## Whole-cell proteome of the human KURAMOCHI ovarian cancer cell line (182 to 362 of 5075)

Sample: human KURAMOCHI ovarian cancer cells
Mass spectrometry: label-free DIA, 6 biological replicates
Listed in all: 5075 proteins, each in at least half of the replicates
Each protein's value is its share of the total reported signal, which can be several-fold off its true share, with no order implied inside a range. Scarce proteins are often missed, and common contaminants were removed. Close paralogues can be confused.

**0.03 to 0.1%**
gene,protein
ACADM,"Medium-chain specific acyl-CoA dehydrogenase, mitochondrial"
ACTG1,"Actin, cytoplasmic 2"
ACTL6B/ACTL6A,Actin-like protein 6B
ACTN1,Alpha-actinin-1
AKR1A1,Aldo-keto reductase family 1 member A1
ALDOC,Fructose-bisphosphate aldolase C
AMPD2,AMP deaminase 2
ANXA4,Annexin A4
ANXA6,Annexin A6
AP1B1,AP-1 complex subunit beta-1
ARPC5,Actin-related protein 2/3 complex subunit 5
ATP1A1,Sodium/potassium-transporting ATPase subunit alpha-1
BANF1,Barrier-to-autointegration factor
CALM1/CALM2/CALM3,Calmodulin-1
CAP1,Adenylyl cyclase-associated protein 1
CAVIN1,Caveolae-associated protein 1
CCT3,T-complex protein 1 subunit gamma
CCT6A,T-complex protein 1 subunit zeta
CD47,Leukocyte surface antigen CD47
CFL2,Cofilin-2
CKAP4,Cytoskeleton-associated protein 4
CKB,Creatine kinase B-type
CLTC,Clathrin heavy chain 1
CNN3,Calponin-3
COPA,Coatomer subunit alpha
COX4I1,"Cytochrome c oxidase subunit 4 isoform 1, mitochondrial"
CPNE1,Copine-1
CPNE3,Copine-3
CRABP1,Cellular retinoic acid-binding protein 1
CRELD2,Protein disulfide isomerase CRELD2
CS,"Citrate synthase, mitochondrial"
CSE1L,Exportin-2
CUL5,Cullin-5
CUTA,Protein CutA
CYB5R3,NADH-cytochrome b5 reductase 3
DARS1,"Aspartate--tRNA ligase, cytoplasmic"
DCDC2,Doublecortin domain-containing protein 2
DDAH1,"N(G),N(G)-dimethylarginine dimethylaminohydrolase 1"
DDX39A/DDX39B,ATP-dependent RNA helicase DDX39A
DHCR24,Delta(24)-sterol reductase
DHX9,ATP-dependent RNA helicase A
ERH,Enhancer of rudimentary homolog
ESYT2,Extended synaptotagmin-2
EZR,Ezrin
FBL,rRNA 2'-O-methyltransferase fibrillarin
FBXL6,F-box/LRR-repeat protein 6
FKBP2,Peptidyl-prolyl cis-trans isomerase FKBP2
FLNC,Filamin-C
FN1,Fibronectin
GDI2,Rab GDP dissociation inhibitor beta
GSTM3,Glutathione S-transferase Mu 3
H2AZ1/H2AZ2,Histone H2A.Z
H3-7,Histone H3-7
HM13,Signal peptide peptidase
HMGB1,High mobility group protein B1
HNRNPA3,Heterogeneous nuclear ribonucleoprotein A3
HNRNPD,Heterogeneous nuclear ribonucleoprotein D0
HNRNPDL,Heterogeneous nuclear ribonucleoprotein D-like
HNRNPH1,Heterogeneous nuclear ribonucleoprotein H
HNRNPM,Heterogeneous nuclear ribonucleoprotein M
HNRNPU,Heterogeneous nuclear ribonucleoprotein U
HNRNPUL2,Heterogeneous nuclear ribonucleoprotein U-like protein 2
HSPA1A/HSPA1B,Heat shock 70 kDa protein 1A
HSPA1L,Heat shock 70 kDa protein 1-like
HYOU1,Hypoxia up-regulated protein 1
ILF2,Interleukin enhancer-binding factor 2
LGALS3BP,Galectin-3-binding protein
LRPPRC,"Leucine-rich PPR motif-containing protein, mitochondrial"
LRRC59,Leucine-rich repeat-containing protein 59
MACROH2A1,Core histone macro-H2A.1
MDH1,"Malate dehydrogenase, cytoplasmic"
MGST2,Microsomal glutathione S-transferase 2
MMP3,Stromelysin-1
MTCH2,Mitochondrial carrier homolog 2
MTPN,Myotrophin
MYO1C,Unconventional myosin-Ic
NRAS/KRAS,GTPase NRas
NUDT5,ADP-sugar pyrophosphatase
OLA1,Obg-like ATPase 1
P4HB,Protein disulfide-isomerase
PAFAH1B3,Platelet-activating factor acetylhydrolase IB subunit alpha1
PARK7,Parkinson disease protein 7
PCBP1,Poly(rC)-binding protein 1
PDIA6,Protein disulfide-isomerase A6
PDLIM7,PDZ and LIM domain protein 7
PEBP1,Phosphatidylethanolamine-binding protein 1
PHB1,Prohibitin 1
PHB2,Prohibitin-2
PHGDH,D-3-phosphoglycerate dehydrogenase
PLEC,Plectin
PPIB,Peptidyl-prolyl cis-trans isomerase B
PPP2CB/PPP2CA,Serine/threonine-protein phosphatase 2A catalytic subunit beta isoform
PRKCSH,Glucosidase 2 subunit beta
PRKDC,DNA-dependent protein kinase catalytic subunit
PSAT1,Phosphoserine aminotransferase
PSMA1,Proteasome subunit alpha type-1
PSMA2,Proteasome subunit alpha type-2
PSMA6,Proteasome subunit alpha type-6
PSMA7,Proteasome subunit alpha type-7
PTGES3,Prostaglandin E synthase 3
PTGS1,Prostaglandin G/H synthase 1
PUF60,Poly(U)-binding-splicing factor PUF60
RAB11A/RAB11B,Ras-related protein Rab-11A
RAB7A,Ras-related protein Rab-7a
RABL3,Rab-like protein 3
RABL6,Rab-like protein 6
RAC2/RAC3/RAC1,Ras-related C3 botulinum toxin substrate 2
RAP1B/RAP1A,Ras-related protein Rap-1b
RBBP4/RBBP7,Histone-binding protein RBBP4
RBP1,Retinol-binding protein 1
RCC1,Regulator of chromosome condensation
RCC2,Protein RCC2
RPL10,Large ribosomal subunit protein uL16
RPL14,Large ribosomal subunit protein eL14
RPL15,Large ribosomal subunit protein eL15
RPL17,Large ribosomal subunit protein uL22
RPL18,Large ribosomal subunit protein eL18
RPL18A,Large ribosomal subunit protein eL20
RPL19,Large ribosomal subunit protein eL19
RPL22,Large ribosomal subunit protein eL22
RPL23,Large ribosomal subunit protein uL14
RPL23A,Large ribosomal subunit protein uL23
RPL24,Large ribosomal subunit protein eL24
RPL27,Large ribosomal subunit protein eL27
RPL3,Large ribosomal subunit protein uL3
RPL34,Large ribosomal subunit protein eL34
RPL38,Large ribosomal subunit protein eL38
RPL5,Large ribosomal subunit protein uL18
RPL8,Large ribosomal subunit protein uL2
RPL9,Large ribosomal subunit protein uL6
RPLP0,Large ribosomal subunit protein uL10
RPN1,Dolichyl-diphosphooligosaccharide--protein glycosyltransferase subunit 1
RPN2,Dolichyl-diphosphooligosaccharide--protein glycosyltransferase subunit 2
RPS11,Small ribosomal subunit protein uS17
RPS12,Small ribosomal subunit protein eS12
RPS13,Small ribosomal subunit protein uS15
RPS17,Small ribosomal subunit protein eS17
RPS2,Small ribosomal subunit protein uS5
RPS21,Small ribosomal subunit protein eS21
RPS28,Small ribosomal subunit protein eS28
RPS3A,Small ribosomal subunit protein eS1
RPS8,Small ribosomal subunit protein eS8
RTN4,Reticulon-4
S100A13,Protein S100-A13
SBF1,Myotubularin-related protein 5
SELENBP1,Methanethiol oxidase
SEPTIN2,Septin-2
SET,Protein SET
SFPQ,"Splicing factor, proline- and glutamine-rich"
SHMT2,"Serine hydroxymethyltransferase, mitochondrial"
SLC25A13,"Electrogenic aspartate/glutamate antiporter SLC25A13, mitochondrial"
SLC25A5,ADP/ATP translocase 2
SND1,Staphylococcal nuclease domain-containing protein 1
SNRPD2,Small nuclear ribonucleoprotein Sm D2
SNRPD3,Small nuclear ribonucleoprotein Sm D3
SNU13,NHP2-like protein 1
SRSF7,Serine/arginine-rich splicing factor 7
SSB,Lupus La protein
SSR1,Translocon-associated protein subunit alpha
ST13P5,Putative protein FAM10A5
STAT1,Signal transducer and activator of transcription 1-alpha/beta
TALDO1,Transaldolase
TFRC,Transferrin receptor protein 1
TIMM23,Mitochondrial import inner membrane translocase subunit Tim23
TLN1,Talin-1
TMEM109,Voltage-gated monoatomic cation channel TMEM109
TPD52L2,Tumor protein D54
TPM3,Tropomyosin alpha-3 chain
TRAP1,"Heat shock protein 75 kDa, mitochondrial"
TRIM28,Transcription intermediary factor 1-beta
TXNDC17,Thioredoxin domain-containing protein 17
TXNDC5,Thioredoxin domain-containing protein 5
UBE2N,Ubiquitin-conjugating enzyme E2 N
UQCRC1,"Cytochrome b-c1 complex subunit 1, mitochondrial"
UQCRC2,"Cytochrome b-c1 complex subunit 2, mitochondrial"
VAT1,Synaptic vesicle membrane protein VAT-1 homolog
VDAC1,Non-selective voltage-gated ion channel VDAC1
VPS35,Vacuolar protein sorting-associated protein 35
WLS,Protein wntless homolog
XRCC5,X-ray repair cross-complementing protein 5
YWHAB,14-3-3 protein beta/alpha